## SAOUHSC_01761 (DUF4930 family protein) in Staphylococcus aureus [Q2FXS4]

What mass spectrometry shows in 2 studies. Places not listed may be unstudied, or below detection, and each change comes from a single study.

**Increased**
• ciprofloxacin-resistant vs ciprofloxacin-sensitive strain, both in TSB medium [ciprofloxacin-resistant Staphylococcus aureus (strain NCTC 8325 background) vs ciprofloxacin-sensitive Staphylococcus aureus (strain NCTC 8325 background)]: 2.5-fold (n=3)
• 3.13 µM I16 vs DMSO, exponential phase [Staphylococcus aureus NCTC 8325 cultures in exponential growth phase]: 6.6-fold (n=3)
• 3.13 µM I16 vs DMSO, stationary phase [Staphylococcus aureus NCTC 8325 cultures in stationary growth phase]: 7.5-fold (n=3)